## arhgef15b (Rho guanine nucleotide exchange factor 5 isoform X1) in Danio rerio

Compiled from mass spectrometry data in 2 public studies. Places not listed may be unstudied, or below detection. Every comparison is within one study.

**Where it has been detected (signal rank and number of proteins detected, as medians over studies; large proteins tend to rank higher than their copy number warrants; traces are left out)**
* PAC2 cells: rank 2700 of 6400 (1 study)
* liver: rank 3500 of 5200 (1 study)

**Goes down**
* day 14 (stationary phase) vs day 8 (exponential phase), in zebrafish PAC2 embryonic cell line cultured cells: 1.9x (n=4)
* day 28 (late stationary phase) vs day 4 (early exponential phase), in zebrafish PAC2 embryonic cell line cultured cells: 2.4x (n=3)
* day 18 (early stationary phase) vs day 7 (mid-exponential phase), in zebrafish PAC2 embryonic cell line cultured cells: 2x (n=3)